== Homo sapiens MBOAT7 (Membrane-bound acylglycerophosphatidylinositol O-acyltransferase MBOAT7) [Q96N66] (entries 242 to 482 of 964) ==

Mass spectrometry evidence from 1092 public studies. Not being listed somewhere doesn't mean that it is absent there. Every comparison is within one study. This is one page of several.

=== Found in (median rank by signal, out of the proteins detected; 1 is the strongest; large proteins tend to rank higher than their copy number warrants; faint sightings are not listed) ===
  DKFZ-BT66 cells  no. 1700 of 5700 (1 study)
  iPSC-derived cardiac cells  no. 1900 of 6800 (1 study)
  prostate cancer cells  no. 2100 of 8400 (2 studies, 1400 to 2800)
  NCI-H23 cells  no. 1800 of 6100 (2 studies)
  HCCLM3 cells  no. 1700 of 5800 (1 study)
  mesenchymal stem cells  no. 1600 of 5100 (4 studies, 800 to 3400)
  MCF-7 cells  no. 1600 of 4600 (28 studies, middle half 1100 to 2400)
  trophoblast stem cells  no. 1700 of 5200 (2 studies, 1600 to 1700)
  lentoid bodies  no. 2100 of 8700 (1 study)
  monocytes  no. 1200 of 2900 (4 studies, 470 to 2300)
  Mast97 cells  no. 2200 of 8700 (1 study)
  DLD-1 cells  no. 1600 of 4600 (7 studies, 1500 to 2300)
  breast tumor  no. 1500 of 4400 (6 studies, 890 to 2400)
  epidermis  no. 1000 of 1900 (1 study)
  1411H cells  no. 1100 of 2100 (1 study)
  myoblasts (Homo sapiens with Zika virus)  no. 1300 of 3300 (1 study)
  PC-3 and PC-3M cells  no. 1200 of 2600 (1 study)
  neural progenitor cells  no. 2000 of 7300 (3 studies, 1700 to 2900)
  prefrontal cortex  no. 2200 of 8500 (1 study)
  HFF cells infected with parasites (Toxoplasma gondii with Homo sapiens)  no. 1500 of 4000 (1 study)
  A673 cells  no. 1800 of 5900 (2 studies)
  SW1463 cells  no. 2200 of 8600 (1 study)
  HT-1080 cells  no. 1700 of 5000 (5 studies, 920 to 2000)
  3D bone model  no. 1400 of 3300 (1 study)
  A549 cells (Homo sapiens with Human adenovirus C serotype 5)  no. 1800 of 5600 (1 study)
  SCC-25 cells  no. 1300 of 3300 (1 study)
  midbrain organoids  no. 1900 of 6300 (1 study)
  mesangial cells  no. 2000 of 6800 (1 study)
  MCF7-TR cells  no. 850 of 1300 (1 study)
  HFF-1 cells (Homo sapiens with Monkeypox virus)  no. 1300 of 3000 (1 study)
  ovarian carcinoma  no. 1600 of 4400 (1 study)
  amnion  no. 1100 of 2100 (1 study)
  MIA PaCa-2 cells  no. 1900 of 6100 (9 studies, middle half 1700 to 2000)
  meninges  no. 1200 of 2400 (1 study)
  keratinocytes  no. 1500 of 4000 (5 studies, 1300 to 2100)
  cardiac organoids  no. 1500 of 3700 (1 study)
  pancreas  no. 1600 of 4400 (4 studies, 1400 to 1800)
  HFFF2 cells (Homo sapiens with Human betaherpesvirus 5)  no. 2000 of 6800 (1 study)
  OCI-AML2 cells  no. 1700 of 5200 (2 studies, 1400 to 2100)
  synovial membrane  no. 2000 of 7000 (1 study)
  colon organoids  no. 1800 of 5400 (2 studies, 1700 to 1800)
  A549 cells (Homo sapiens with Severe acute respiratory syndrome coronavirus 2)  no. 1500 of 4100 (4 studies, 1300 to 3100)
  HPNE cells  no. 1700 of 4900 (1 study)
  KM12 cells  no. 1800 of 5500 (2 studies, 1600 to 2000)
  myoblasts  no. 1400 of 3400 (1 study)
  urothelial tumoroids  no. 1500 of 3800 (1 study)
  limbal epithelial stem cells  no. 1600 of 4100 (1 study)
  NCI-H292 cells  no. 1100 of 2000 (1 study)
  entorhinal cortex  no. 1700 of 4800 (1 study)
  H1299 cells  no. 2100 of 7300 (3 studies, 1400 to 4500)
  ovary  no. 1500 of 3600 (2 studies)
  HEK293A cells  no. 1600 of 4400 (1 study)
  NB1 cells  no. 2200 of 8300 (2 studies, 1600 to 2900)
  myotubes  no. 1500 of 3700 (2 studies, 770 to 2200)
  HPAF-II cells  no. 1500 of 3800 (2 studies, 1500 to 1600)
  urothelial tumor cells  no. 1500 of 3700 (1 study)
  RPE1 cells  no. 1700 of 4600 (3 studies, 1400 to 2400)
  OKF6/TERT1 cells  no. 1600 of 4100 (1 study)
  HFE cells  no. 1000 of 1700 (1 study)
  ovarian tumor  no. 2100 of 7300 (3 studies, 1600 to 2700)
  iPSC-derived cardiomyocyte differentiation culture  no. 1600 of 4400 (1 study)
  esophagus  no. 1900 of 5800 (3 studies, 210 to 2400)
  pancreatic neuroendocrine neoplasm  no. 2100 of 7000 (1 study)
  SCC13 cells  no. 1700 of 4400 (1 study)
  HUVEC-CS cells  no. 2000 of 5900 (1 study)
  metastatic pancreatic ductal adenocarcinoma tumor  no. 2100 of 7000 (1 study)
  myospheres  no. 1300 of 2500 (1 study)
  HPAC cells  no. 2000 of 6100 (1 study)
  WPMY-1 cells  no. 1400 of 3100 (1 study)
  premotor cortex  no. 1600 of 3700 (1 study)
  tumor  no. 2000 of 6200 (1 study)
  SK-OV-3 cells  no. 1800 of 4800 (3 studies, 1400 to 1900)
  GSC456 glioblastoma stem cells  no. 2200 of 7000 (1 study)
  CD8+ T cells  no. 1200 of 2100 (1 study)
  perirhinal cortex  no. 1800 of 4900 (1 study)
  LNCaP AI cells  no. 2100 of 6700 (1 study)
  A375 cells  no. 2000 of 6000 (11 studies, middle half 1700 to 3000)
  tonsil  no. 1800 of 5000 (1 study)
  transplanted colon organoids  no. 1800 of 4700 (1 study)
  articular chondrocytes  no. 2200 of 7200 (1 study)
  MNT-1 cells  no. 2000 of 5800 (2 studies, 1300 to 2700)
  MDA-MB-468 cells  no. 2100 of 6700 (3 studies, 2000 to 2900)
  RERF-LC-KJ cells  no. 1500 of 3300 (1 study)
  sonicate fluid  no. 1400 of 2700 (1 study)
  hTERT RPE-1 cells  no. 2200 of 7100 (3 studies, 1100 to 3700)
  colon  no. 1700 of 4400 (5 studies, 1500 to 2400)
  PEO1 cells  no. 2100 of 6300 (1 study)
  iPSC-derived cortical neurons  no. 2000 of 5500 (2 studies, 1900 to 2000)
  glioblastoma primary cells  no. 1500 of 3200 (1 study)
  CA1 region of hippocampus  no. 1900 of 5300 (1 study)
  ovarian clear cell carcinoma cells  no. 2100 of 6100 (1 study)
  DU145 cells  no. 2100 of 6200 (2 studies, 1600 to 2600)
  HMEC-1 cells  no. 1500 of 3300 (1 study)
  HCT-15 cells  no. 2000 of 5400 (1 study)
  NCI-H1568 cells  no. 2300 of 7200 (1 study)
  cerebral organoids  no. 2100 of 6100 (7 studies, 1500 to 4300)
  22Rv1 cells  no. 1900 of 5200 (7 studies, 1400 to 2200)
  neural stem cells  no. 2500 of 8400 (2 studies, 2000 to 2900)
  RKO cells  no. 2100 of 5900 (7 studies, 1500 to 3400)
  TEX cells  no. 2200 of 6800 (1 study)
  SET-2 cells  no. 2100 of 5900 (1 study)
  Ewing sarcoma xenograft tumors (Homo sapiens with Mus musculus)  no. 2000 of 5600 (1 study)
  patient-derived glioblastoma cells  no. 1700 of 4100 (1 study)
  RH36 cells  no. 1800 of 4300 (1 study)
  dermal microvascular endothelial cells  no. 2200 of 6700 (2 studies, 2200 to 2300)
  NCI-H1650 cells  no. 1600 of 3300 (1 study)
  occipital artery  no. 1800 of 4200 (1 study)
  small airway  no. 1400 of 2600 (1 study)
  lung adenocarcinoma cells  no. 2300 of 7100 (2 studies, 1500 to 3100)
  CuFi-5 cells  no. 1600 of 3700 (1 study)
  ileum  no. 1600 of 3500 (1 study)
  SNU-387 cells  no. 2200 of 6300 (2 studies, 2100 to 2200)
  HFFF2 cells  no. 2200 of 6700 (1 study)
  foreskin fibroblasts  no. 1500 of 3000 (3 studies, 740 to 2100)
  dermal lymphatic endothelial cells  no. 1900 of 4600 (1 study)
  chronic lymphocytic leukemia cells  no. 1700 of 3800 (3 studies, 1400 to 2000)
  epithelium overlying fibroblastic foci  no. 1400 of 2500 (1 study)
  ECRF24 cells  no. 1600 of 3300 (1 study)
  Caco-2 cells  no. 1900 of 4500 (5 studies, 880 to 2600)
  LN-229 cells  no. 1500 of 2900 (1 study)
  pluripotent stem cells  no. 2100 of 5600 (1 study)
  induced hepatocytes  no. 2100 of 5900 (1 study)
  honeycomb cyst airway  no. 1600 of 3500 (1 study)
  1BR3-hTERT cells  no. 2400 of 7400 (1 study)
  LM3 cells  no. 2000 of 5300 (1 study)
  SUIT-2.028 cells  no. 1200 of 1700 (1 study)
  cervical squamous cell carcinoma cells  no. 2200 of 6300 (1 study)
  SF188 cells  no. 1500 of 2800 (1 study)
  temporal lobe  no. 1700 of 3800 (1 study)
  pancreatic islets  no. 2100 of 5800 (2 studies, 2100 to 2200)
  HSMM-C3 cells  no. 1800 of 4100 (1 study)
  brain organoids (Homo sapiens with Oropouche virus)  no. 2000 of 5200 (1 study)
  induced pluripotent stem cells  no. 2400 of 7300 (17 studies, middle half 1700 to 3200)
  intrahepatic cholangiocarcinoma cell lines  no. 1500 of 2700 (1 study)
  pericytes (Homo sapiens with Human immunodeficiency virus 1 with Severe acute respiratory syndrome coronavirus 2)  no. 2300 of 6500 (1 study)
  Panc 10.05 cells  no. 2100 of 5500 (1 study)
  JSQ-3 cells  no. 1600 of 3300 (1 study)
  air-liquid interface bronchial epithelial cultures (Homo sapiens with Rhinovirus C)  no. 1200 of 1900 (1 study)
  cancer cell lines  no. 2300 of 6600 (1 study)
  iPSC-derived midbrain progenitor cells  no. 2300 of 6700 (1 study)
  lung tumor  no. 2000 of 4700 (5 studies, 1400 to 3000)
  microglia  no. 2400 of 7200 (1 study)
  MV4-11 cells  no. 2300 of 6300 (6 studies, 900 to 3600)
  lung  no. 2100 of 5300 (6 studies, 1100 to 3800)
  KYSE-270 cells  no. 2600 of 8300 (1 study)
  gingival crevicular fluid (Homo sapiens with microbial community)  no. 1400 of 2500 (1 study)
  colon mucosa  no. 1800 of 3700 (4 studies, 1600 to 2000)
  KURAMOCHI cells  no. 2000 of 5100 (1 study)
  iPSC-derived cardioids  no. 1900 of 4600 (1 study)
  iPSC-derived neurons  no. 2500 of 7500 (4 studies, 2200 to 2600)
  pancreatic cancer cell lines  no. 1700 of 3500 (1 study)
  synovial fibroblasts  no. 2200 of 6000 (1 study)
  pheochromocytoma cells  no. 1700 of 3600 (1 study)
  hippocampus  no. 1900 of 4200 (3 studies, 1800 to 2500)
  IGROV1 cells  no. 2100 of 5200 (1 study)
  osteoblasts  no. 2500 of 7100 (1 study)
  HCC1937 cells  no. 1900 of 4100 (1 study)
  germinal vesicle oocytes  no. 2300 of 6000 (1 study)
  GP2d cells  no. 2300 of 6200 (1 study)
  sperm  no. 2100 of 5000 (4 studies, 1900 to 3400)
  EBC-1 cells  no. 2500 of 7100 (1 study)
  pericytes (Homo sapiens with Severe acute respiratory syndrome coronavirus 2)  no. 2400 of 6500 (1 study)
  mammary xenograft tumor (Homo sapiens with Mus musculus)  no. 2700 of 8100 (1 study)
  cardiac fibroblasts  no. 1700 of 3200 (2 studies, 1600 to 1700)
  MCF7 and T47D cells  no. 2500 of 7400 (1 study)
  KCNR cells  no. 2800 of 8700 (1 study)
  pancreatic tumor  no. 2700 of 8200 (2 studies, 2300 to 3100)
  exocrine pancreas parenchyma  no. 2300 of 5900 (1 study)
  adipose-derived stem cells  no. 1700 of 3100 (1 study)
  GAMG cells  no. 2500 of 7000 (2 studies, 2400 to 2600)
  HGEK-16 gingival keratinocytes (Homo sapiens with Aggregatibacter actinomycetemcomitans)  no. 1700 of 3300 (1 study)
  pancreatic tumor epithelium  no. 1700 of 3200 (1 study)
  SCC61 cells  no. 1700 of 3300 (1 study)
  lymphoblastoid cells  no. 1600 of 2700 (1 study)
  Mono-Mac-6 cells  no. 2300 of 6000 (1 study)
  HGEK-16 gingival keratinocytes (Homo sapiens with Aggregatibacter aphrophilus)  no. 1700 of 3300 (1 study)
  high-grade glioma  no. 2000 of 4600 (1 study)
  HL-60 cells  no. 2200 of 5500 (4 studies, 1100 to 3700)
  internal thoracic artery endothelial cells  no. 1700 of 3000 (1 study)
  HMy2.C1R cells  no. 2700 of 7700 (1 study)
  iPSC-derived cardiomyocytes  no. 2300 of 6000 (3 studies, 2100 to 2500)
  BT-549 cells  no. 2500 of 7000 (3 studies, 1300 to 3000)
  acute myeloid leukemia cells  no. 2000 of 4300 (1 study)
  LM2 cells  no. 2600 of 7400 (1 study)
  cerebral cortex  no. 2300 of 5500 (5 studies, 1600 to 3400)
  B cells  no. 2000 of 4400 (2 studies, 1200 to 2900)
  kidney tubulointerstitium  no. 2500 of 6800 (1 study)
  iPSC-derived microglia  no. 2500 of 6500 (3 studies, 1500 to 2700)
  THP-1 macrophages  no. 2100 of 4900 (7 studies, 1900 to 3300)
  thyroid gland  no. 2000 of 4100 (2 studies, 1900 to 2000)
  iPS cells  no. 1900 of 3800 (4 studies, 1700 to 2100)
  Patu-T cells  no. 1600 of 2800 (1 study)
  peripheral blood mononuclear cells  no. 2400 of 5900 (5 studies, 720 to 3900)
  paraganglioma  no. 1800 of 3500 (1 study)
  HLE-B3 cells  no. 2100 of 4600 (1 study)
  PLB-985 cells  no. 2400 of 5900 (1 study)
  A549-ACE2 cells  no. 2300 of 5700 (3 studies, 2000 to 3300)
  SaOS-2 cells  no. 2300 of 5400 (2 studies, 2200 to 2300)
  endometrium  no. 2000 of 4000 (1 study)
  OCI-AML3 cells  no. 2000 of 4300 (3 studies, 1800 to 3700)
  NCI-H838 cells  no. 1700 of 3100 (1 study)
  intracellular in epithelial cells (Pseudomonas aeruginosa with Homo sapiens)  no. 2000 of 4200 (1 study)
  SKOV3-IP1 cells  no. 2500 of 6300 (1 study)
  U937 cells  no. 2400 of 5800 (5 studies, 800 to 4000)
  2102Ep cells  no. 1800 of 3200 (1 study)
  NT2-D1 cells  no. 2200 of 4800 (1 study)
  OVSAHO cells  no. 2200 of 5000 (1 study)
  pancreatic β-like cell spheroids  no. 1500 of 2400 (1 study)
  RPMI-8226 cells  no. 2500 of 6200 (2 studies, 1700 to 3200)
  kidney tubular epithelial cells  no. 3000 of 9200 (1 study)
  CFPAC-1 cells  no. 1500 of 2300 (1 study)
  kidney cortex  no. 2500 of 6200 (1 study)
  frontal cortex  no. 1900 of 3700 (3 studies, 1600 to 3200)
  cortical neurons  no. 1500 of 2200 (1 study)
  MAST109 cells  no. 3000 of 8700 (1 study)
  KG-1a cells  no. 2500 of 6000 (1 study)
  brain  no. 2200 of 4700 (5 studies, 1400 to 3000)
  fibroblastic foci  no. 1700 of 2700 (1 study)
  coronary artery smooth muscle cells  no. 1900 of 3600 (2 studies, 1400 to 2400)
  cortical organoids  no. 2200 of 4900 (4 studies, 1100 to 2700)
  low-grade serous ovarian carcinoma cell lines  no. 2400 of 5500 (1 study)
  vertebra bone marrow  no. 2400 of 5400 (1 study)
  endothelial cells  no. 2100 of 4300 (1 study)
  HAP1 cells  no. 2700 of 7000 (10 studies, middle half 2200 to 3100)
  HGEK-16 gingival keratinocytes (Homo sapiens with Aggregatibacter aphrophilus with Aggregatibacter actinomycetemcomitans)  no. 1900 of 3300 (1 study)
  hepatic progenitor cells  no. 1900 of 3400 (1 study)
  HCT116 cells  no. 2500 of 5800 (27 studies, middle half 2000 to 2800)
  induced neurons  no. 2800 of 7600 (3 studies, 1700 to 3300)
  SW620 cells  no. 2700 of 6800 (3 studies, 2500 to 4200)
  skin  no. 2100 of 4200 (6 studies, 1600 to 3100)
  HSC-6 cells  no. 1900 of 3200 (1 study)
  differentiated neural progenitor cells  no. 2500 of 5900 (1 study)
  NB4 cells  no. 2500 of 6000 (1 study)
  meibomian gland carcinoma cells  no. 2000 of 3800 (1 study)
  adipocytes  no. 1800 of 3000 (1 study)
  HepG2 cells  no. 2700 of 6700 (17 studies, middle half 1600 to 3100)
  breast  no. 2700 of 6600 (2 studies, 2100 to 3200)
  epidermal keratinocytes  no. 1900 of 3400 (2 studies, 1400 to 2500)
  HBEC3-KT cells  no. 2300 of 4600 (1 study)
  thoracic aorta  no. 2700 of 6800 (1 study)
  neuroepithelial stem cells  no. 1900 of 3200 (1 study)